## Sod2, Superoxide dismutase [Mn], mitochondrial, Mus musculus (entries 1 to 290 of 581)

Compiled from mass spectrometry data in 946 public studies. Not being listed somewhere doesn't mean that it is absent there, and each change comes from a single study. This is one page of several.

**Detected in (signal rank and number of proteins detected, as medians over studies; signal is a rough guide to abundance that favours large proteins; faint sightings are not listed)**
* liver sinusoidal endothelial cells: #67 of 6500 (1 study)
* muscle-tendon junction: #74 of 3400 (1 study)
* left ventricle: #96 of 4600 (7 studies, 54 to 220)
* brown adipose tissue: #92 of 3800 (12 studies, middle half 74 to 130)
* kidney tubules: #120 of 6100 (2 studies)
* right ventricle: #110 of 4800 (4 studies, 76 to 140)
* heart infarct border zone: #88 of 2900 (1 study)
* sperm: #120 of 4200 (3 studies, 54 to 330)
* adipose tissue: #140 of 6500 (1 study)
* heart left ventricle: #96 of 2500 (8 studies, middle half 84 to 300)
* heart: #130 of 3300 (40 studies, middle half 72 to 170)
* kidney: #150 of 4600 (29 studies, middle half 110 to 260)
* gastric epithelial cells: #150 of 4400 (1 study)
* soleus muscle: #140 of 3500 (8 studies, middle half 100 to 180)
* rectus femoris muscle: #120 of 2700 (1 study)
* back skin dermis: #100 of 1900 (1 study)
* cardiomyocytes: #96 of 1600 (4 studies, 52 to 130)
* type II pneumocytes: #100 of 1600 (1 study)
* primary hepatocytes: #180 of 4900 (2 studies, 160 to 200)
* stomach: #240 of 7700 (3 studies, 220 to 1000)
* neural retina: #220 of 6200 (2 studies, 180 to 260)
* cultured hippocampal neurons: #190 of 4400 (1 study)
* cortex: #170 of 3400 (4 studies, 110 to 390)
* Purkinje cells: #150 of 2600 (1 study)
* spinal cord: #170 of 3300 (6 studies, 86 to 490)
* hepatocytes: #180 of 3600 (6 studies, 60 to 510)
* marginal zone B cells: #210 of 4900 (1 study)
* splenic marginal zone B cells: #210 of 4900 (1 study)
* forebrain: #210 of 4700 (2 studies, 190 to 230)
* extensor digitorum longus muscle: #180 of 3400 (2 studies, 160 to 200)
* midbrain: #230 of 5100 (1 study)
* dorsal root ganglion: #290 of 7900 (3 studies, 170 to 390)
* hypothalamus: #200 of 3900 (9 studies, middle half 160 to 220)
* Hoxb8-derived macrophages: #240 of 5100 (2 studies, 180 to 300)
* gonadal white adipocytes: #300 of 7600 (1 study)
* immortalized bone marrow-derived macrophages: #230 of 4400 (5 studies, 220 to 820)
* submandibular gland: #210 of 3900 (1 study)
* hippocampus: #220 of 4100 (49 studies, middle half 150 to 280)
* striatum: #240 of 4700 (11 studies, middle half 190 to 290)
* bone marrow-derived dendritic cells (Mus musculus with Murine coronavirus): #180 of 2600 (1 study)
* frontal cortex: #230 of 4200 (3 studies, 190 to 260)
* brain endothelial cells: #200 of 3100 (7 studies, 100 to 590)
* cortico-hippocampal neurons: #220 of 3800 (1 study)
* ear dermis: #160 of 2000 (1 study)
* hippocampal CA pyramidal cell layer: #220 of 3800 (1 study)
* astrocytes: #300 of 6800 (2 studies, 52 to 560)
* kidney cortex: #150 of 1700 (2 studies, 120 to 180)
* peritoneal macrophages: #310 of 6800 (1 study)
* quadriceps muscle: #210 of 3100 (3 studies, 100 to 210)
* brain: #250 of 4300 (47 studies, middle half 160 to 390)
* cortical cultures: #250 of 4200 (1 study)
* pluripotent stem cells: #320 of 7000 (1 study)
* pancreatic islets: #290 of 5500 (7 studies, 43 to 470)
* muscle: #230 of 3500 (3 studies, 200 to 360)
* hematopoietic progenitor cells: #310 of 6600 (1 study)
* left atrium: #280 of 5300 (2 studies, 270 to 290)
* motor cortex: #180 of 2100 (1 study)
* right atrium: #290 of 5500 (2 studies, 260 to 320)
* tibialis anterior muscle: #170 of 1900 (4 studies, 89 to 210)
* olfactory bulb: #240 of 3600 (3 studies, 240 to 1700)
* cerebral cortex: #270 of 4400 (16 studies, middle half 180 to 510)
* intestinal epithelial cells: #350 of 7300 (1 study)
* cerebellum: #250 of 3600 (11 studies, middle half 180 to 290)
* liver: #270 of 4300 (99 studies, middle half 190 to 440)
* skeletal muscle: #220 of 3000 (18 studies, middle half 170 to 330)
* cortical cultures (Mus musculus with Human alphaherpesvirus 1): #260 of 4100 (1 study)
* renal proximal tubule cells: #190 of 2000 (1 study)
* subcutaneous white adipose tissue: #330 of 6100 (3 studies, 210 to 430)
* gastrocnemius muscle: #200 of 2300 (8 studies, middle half 190 to 210)
* J774A.1 cells: #330 of 5900 (1 study)
* large intestine: #370 of 7300 (1 study)
* epididymal white adipose tissue: #300 of 4800 (5 studies, 200 to 580)
* corpus callosum: #310 of 5100 (2 studies, 260 to 370)
* splenic red pulp macrophages: #360 of 6400 (1 study)
* cultured microglia: #380 of 7000 (1 study)
* gonadal adipose tissue: #360 of 6400 (1 study)
* C2C12 myotubes: #280 of 3800 (3 studies, 170 to 700)
* primary neurons: #320 of 5000 (2 studies, 220 to 420)
* Y1 cells: #260 of 3400 (1 study)
* thalamus: #330 of 5200 (2 studies, 190 to 470)
* medial prefrontal cortex: #230 of 2400 (1 study)
* hippocampal neurons: #410 of 7300 (2 studies, 350 to 460)
* pulmonary artery smooth muscle cells: #230 of 2200 (1 study)
* round spermatids: #380 of 6100 (2 studies, 320 to 440)
* neuroblastoma tumor: #450 of 8200 (2 studies, 280 to 620)
* aortic root: #250 of 2400 (1 study)
* Neuro-2a cells: #370 of 5200 (4 studies, 240 to 570)
* small intestine: #370 of 5200 (3 studies, 240 to 410)
* suprachiasmatic nucleus: #200 of 1500 (1 study)
* hepatoma cells: #480 of 8600 (1 study)
* medial forebrain bundle: #200 of 1500 (1 study)
* ventral tegmental area: #300 of 3200 (1 study)
* reprogrammed hepatocytes: #320 of 3800 (1 study)
* testis: #390 of 5500 (8 studies, middle half 290 to 560)
* EpH4 cells: #220 of 1800 (1 study)
* triceps brachii muscle: #240 of 2000 (1 study)
* bone marrow inflammatory monocytes: #450 of 6700 (1 study)
* liver-recruited macrophages: #370 of 4600 (1 study)
* blood myeloid cells: #430 of 6000 (1 study)
* trachea: #200 of 1300 (1 study)
* pancreatic cancer cells: #470 of 7100 (1 study)
* visceral adipose tissue: #460 of 6300 (2 studies, 330 to 580)
* ventral mesencephalon: #220 of 1500 (1 study)
* lung: #410 of 5000 (22 studies, middle half 280 to 860)
* nucleus accumbens: #240 of 1700 (4 studies, 72 to 300)
* colon epithelium (Mus musculus with Citrobacter rodentium): #460 of 6300 (1 study)
* prefrontal cortex: #440 of 5600 (4 studies, 230 to 580)
* skeletal muscle fibers: #230 of 1500 (3 studies, 140 to 420)
* GT1-7 cells: #360 of 3700 (1 study)
* spinal cord macrophages: #540 of 8400 (1 study)
* retina: #340 of 3000 (16 studies, middle half 190 to 430)
* BV-2 cells: #480 of 6000 (5 studies, 440 to 600)
* diaphragm: #480 of 6100 (1 study)
* dentate gyrus granule cell layer: #380 of 3700 (1 study)
* bone marrow-derived dendritic cells: #340 of 2900 (2 studies, 290 to 390)
* mixed forebrain culture: #370 of 3300 (1 study)
* bone marrow-derived macrophages (Mus musculus with Mycobacterium avium): #300 of 2100 (1 study)
* BMA3.1A7 cells: #480 of 5500 (1 study)
* MIN6 cells: #480 of 5600 (2 studies, 320 to 650)
* jejunum: #440 of 4500 (4 studies, 280 to 630)
* subcutaneous adipose tissue: #520 of 6200 (2 studies, 420 to 620)
* IMG microglial cells: #580 of 7700 (2 studies, 570 to 600)
* kidney medullary cells: #430 of 4200 (1 study)
* NSC-34 cells: #530 of 6300 (1 study)
* pancreas: #470 of 4800 (4 studies, 290 to 930)
* RAW264.7 cells (Mus musculus with Streptococcus suis): #360 of 2800 (1 study)
* circle of Willis: #430 of 4000 (1 study)
* CGR8 cells: #530 of 6000 (1 study)
* LM3 cells: #520 of 5800 (1 study)
* caudate putamen: #260 of 1500 (1 study)
* oocytes and preimplantation embryos: #350 of 2600 (1 study)
* sciatic nerve: #560 of 6400 (5 studies, 270 to 2100)
* small cell lung cancer cells: #530 of 5700 (1 study)
* late 2-cell embryo: #500 of 5200 (2 studies, 250 to 760)
* primary myoblasts: #500 of 5000 (2 studies, 380 to 620)
* aorta: #370 of 2800 (6 studies, 230 to 640)
* Hoxb8 progenitor cells: #490 of 4800 (1 study)
* thoracic aorta: #470 of 4400 (2 studies, 300 to 650)
* alveolar macrophages: #450 of 4000 (1 study)
* natural killer cells: #490 of 4600 (2 studies, 480 to 500)
* RAW264.7 cells: #450 of 3800 (6 studies, 320 to 700)
* sublingual gland: #460 of 3900 (1 study)
* microglia: #550 of 5600 (10 studies, middle half 310 to 880)
* blastocyst: #480 of 4200 (5 studies, 300 to 700)
* CD4+ T cells: #600 of 6100 (9 studies, middle half 430 to 610)
* activated T cells: #370 of 2300 (1 study)
* bone marrow-derived macrophages: #460 of 3600 (13 studies, middle half 270 to 1100)
* intestine: #610 of 6000 (4 studies, 130 to 730)
* cecum: #510 of 4200 (1 study)
* brainstem: #450 of 3300 (1 study)
* glomerulus: #510 of 4200 (5 studies, 220 to 1100)
* prostate: #440 of 3100 (2 studies, 400 to 490)
* spermatocytes: #670 of 7000 (1 study)
* T cells: #630 of 6100 (3 studies, 530 to 1100)
* small intestine epithelium: #530 of 4200 (2 studies, 460 to 590)
* pancreatic beta cells: #430 of 2700 (2 studies, 220 to 630)
* monocytic MDSCs: #360 of 1900 (1 study)
* kidney abscess (Mus musculus with Staphylococcus aureus): #380 of 2100 (1 study)
* pelvis: #650 of 6100 (1 study)
* inhibitory forebrain neurons: #520 of 3800 (1 study)
* late 1-cell embryo: #610 of 5200 (2 studies, 270 to 950)
* osteoclasts: #500 of 3400 (1 study)
* distal colon: #660 of 6000 (1 study)
* Hepa 1-6 cells: #680 of 6100 (2 studies, 520 to 840)
* forearm bone: #710 of 6400 (1 study)
* proximal colon: #690 of 5900 (1 study)
* abscess interface (Mus musculus with Staphylococcus aureus): #420 of 2200 (1 study)
* colon epithelial cells: #620 of 4700 (5 studies, 170 to 1800)
* cone photoreceptors: #300 of 1100 (1 study)
* Hoxb8-derived neutrophils: #570 of 3900 (1 study)
* macrophages: #670 of 5500 (2 studies, 470 to 880)
* femur: #730 of 6200 (1 study)
* ovary: #780 of 6900 (2 studies, 770 to 780)
* cerebral microvessels: #450 of 2300 (1 study)
* mesangial cells: #560 of 3500 (1 study)
* lymph node fibroblastic reticular cells: #500 of 2800 (1 study)
* blood basophils: #580 of 3700 (1 study)
* N9 microglia: #790 of 6300 (1 study)
* flexor digitorum brevis muscle: #410 of 1700 (1 study)
* germinal vesicle oocytes: #620 of 3800 (2 studies, 570 to 660)
* forebrain excitatory neurons: #690 of 4700 (1 study)
* saliva: #530 of 2700 (1 study)
* peritoneal exudate cells: #700 of 4700 (1 study)
* kidney glomerulus: #950 of 8800 (1 study)
* cortical projection neurons: #380 of 1400 (1 study)
* intestinal organoids: #690 of 4600 (3 studies, 560 to 750)
* intestinal juice: #200 of 360 (1 study)
* glomeruli: #1000 of 9700 (1 study)
* MII oocytes: #750 of 5200 (3 studies, 320 to 970)
* mast cells: #850 of 6600 (1 study)
* colon: #620 of 3400 (11 studies, middle half 530 to 790)
* urine: #470 of 2000 (1 study)
* embryonic stem cells: #760 of 4900 (26 studies, middle half 500 to 880)
* bEnd.3 cells: #790 of 5300 (2 studies, 580 to 1000)
* preosteoclasts: #820 of 5600 (1 study)
* spleen: #900 of 6600 (11 studies, middle half 690 to 1200)
* glomerular endothelial cells: #700 of 4000 (1 study)
* rod photoreceptors: #360 of 1100 (1 study)
* cortical GFP-negative cells: #700 of 3900 (2 studies, 610 to 790)
* lung adenocarcinoma cells: #830 of 5500 (1 study)
* γδT17 cells: #870 of 6100 (1 study)
* cortical neurons: #780 of 4900 (9 studies, middle half 630 to 1400)
* cochlea: #410 of 1300 (1 study)
* thymus: #1000 of 7800 (3 studies, 870 to 1400)
* mini-oocytes: #890 of 6000 (1 study)
* spleen B cells: #880 of 5900 (2 studies, 810 to 950)
* lacrimal gland: #440 of 1500 (1 study)
* fibroblasts: #920 of 6400 (2 studies, 730 to 1100)
* NCU10K cells: #690 of 3600 (1 study)
* spleen T cells: #680 of 3300 (1 study)
* kidney (Mus musculus with Mouse kidney parvovirus): #530 of 2100 (1 study)
* activated B cells: #1000 of 7800 (2 studies, 900 to 1200)
* 3T3-L1 adipocytes: #650 of 3000 (1 study)
* calvaria: #810 of 4600 (1 study)
* preCFU-E bone marrow progenitors: #800 of 4400 (1 study)
* skin fibroblasts: #880 of 5400 (1 study)
* lung tumor: #860 of 5000 (2 studies, 540 to 1200)
* bone marrow: #810 of 4400 (4 studies, 400 to 1000)
* morula: #610 of 2400 (4 studies, 310 to 770)
* superior mesenteric artery: #610 of 2400 (1 study)
* back skin: #740 of 3600 (1 study)
* fetal liver HSPCs: #760 of 3800 (1 study)
* mIMCD-3 cells: #890 of 5100 (2 studies, 560 to 1200)
* paw skin: #1000 of 6900 (2 studies, 1000 to 1100)
* MutuDC cells: #1000 of 6400 (1 study)
* seminal vesicle: #300 of 560 (1 study)
* metaphase II oocytes: #520 of 1600 (1 study)
* gonadal white adipose tissue: #420 of 1000 (1 study)
* pancreatic epithelial cells: #960 of 5400 (1 study)
* muscle stem cells: #1000 of 5900 (2 studies, 510 to 1500)
* B cells: #1000 of 6000 (3 studies, 240 to 2000)
* immortalized macrophages: #930 of 4900 (1 study)
* PMJ2-R cells: #260 of 370 (1 study)
* tendon: #730 of 3000 (2 studies, 100 to 1400)
* Th2 cells: #1100 of 7200 (2 studies, 710 to 1600)
* Ba/F3 cells: #960 of 4900 (3 studies, 920 to 1100)
* cerebrospinal fluid: #600 of 1900 (4 studies, 340 to 830)
* cecal contents (microbial community with Mus musculus): #590 of 1800 (1 study)
* granulosa cells: #790 of 3200 (1 study)
* C2C12 cells: #1100 of 6100 (2 studies, 890 to 1300)
* full-grown oocytes: #790 of 3200 (2 studies, 720 to 870)
* cortical astrocytes: #870 of 3900 (2 studies, 640 to 1100)
* Hoxb8-FL cells: #720 of 2600 (1 study)
* calvarial osteoblasts: #980 of 4800 (1 study)
* lung neutrophils: #900 of 4000 (2 studies, 640 to 1200)
* middle cerebral artery: #470 of 1100 (1 study)
* activated splenocytes: #1000 of 5000 (1 study)
* Pfa1 cells: #910 of 4100 (1 study)
* CD8+ T cells: #1200 of 6500 (15 studies, middle half 810 to 1300)
* MH22a cells: #1100 of 6300 (1 study)
* peritoneal mast cells: #990 of 4700 (1 study)
* heart endothelial cells: #420 of 820 (1 study)
* podocytes: #1100 of 5500 (2 studies, 460 to 1700)
* small mesenteric artery: #490 of 1100 (1 study)
* skin: #760 of 2600 (3 studies, 540 to 1200)
* gastruloids: #1100 of 5000 (1 study)
* cardiac outflow tract: #1200 of 6200 (1 study)
* 1-cell embryo: #680 of 2000 (2 studies, 540 to 820)
* lung fibroblasts: #1300 of 7100 (1 study)
* 4-cell embryo: #690 of 2000 (3 studies, 540 to 800)
* spinal cord stem cell cultures: #1100 of 4900 (1 study)
* AML12 cells: #970 of 4100 (3 studies, 800 to 1100)
* embryonic fibroblasts: #1100 of 5000 (25 studies, middle half 760 to 1200)
* 2-cell embryo: #670 of 1800 (2 studies, 560 to 770)
* preMegE bone marrow progenitors: #1000 of 4200 (1 study)
* iKras PDAC cells: #1100 of 5100 (1 study)
* hippocampal graft (Homo sapiens with Mus musculus): #1400 of 7600 (1 study)
* Pfa1 embryonic fibroblasts: #700 of 1900 (1 study)
* TtT/GF cells: #710 of 2000 (1 study)
* skeletal muscle endothelial cells: #460 of 810 (1 study)
* neural progenitor cells: #1000 of 4000 (2 studies, 620 to 1400)
* blood progenitor cells: #1500 of 8300 (1 study)
* naive CD8+ T cells: #1100 of 4700 (2 studies, 1100 to 1200)
* spinal cord neural stem cells: #1200 of 5400 (1 study)
* neural stem cells: #990 of 3600 (4 studies, 460 to 1400)
* NIH-3T3 cells: #1100 of 4300 (9 studies, middle half 660 to 1200)
* hippocampal slice culture: #710 of 1800 (1 study)
* AML cells: #1300 of 5600 (1 study)
* lineage-negative bone marrow cells: #1100 of 4000 (1 study)
* colon enterocytes: #670 of 1500 (1 study)
* colonic mucus: #670 of 1500 (1 study)
* embryo head: #1500 of 7400 (1 study)
* ileum: #700 of 1600 (3 studies, 190 to 980)
* embryo: #1300 of 5400 (2 studies, 640 to 1900)
* T-cell blasts: #1100 of 4100 (1 study)
* E0771 cells: #1400 of 6000 (1 study)
* pericytes: #1300 of 5000 (1 study)
* alveolar type 2 cells: #1100 of 3700 (1 study)
* 8-cell embryo: #790 of 1900 (4 studies, 580 to 840)
* spermatogonia: #1400 of 5900 (2 studies, 1200 to 1600)